Cavia porcellus ERMP1, Peptidase_M28 domain-containing protein

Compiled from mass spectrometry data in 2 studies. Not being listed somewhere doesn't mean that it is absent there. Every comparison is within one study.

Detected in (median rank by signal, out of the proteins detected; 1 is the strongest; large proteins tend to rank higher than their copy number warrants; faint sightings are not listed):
choroid — #1700 of 6700 (1 study)
sclera — #1900 of 6100 (1 study)
retina — #2200 of 6600 (1 study)

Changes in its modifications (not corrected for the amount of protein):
S54 phosphorylation (XP_003472227.1): aortic constriction plus isoproterenol heart failure vs sham control, in left ventricle free wall of guinea pig hearts: 1.5-fold higher (n=4)
S54 phosphorylation (XP_003472227.1): SB p38 inhibitor treatment vs no inhibitor, both in aortic constriction plus isoproterenol heart failure, in left ventricle free wall of guinea pig hearts: 1.4-fold lower (n=4)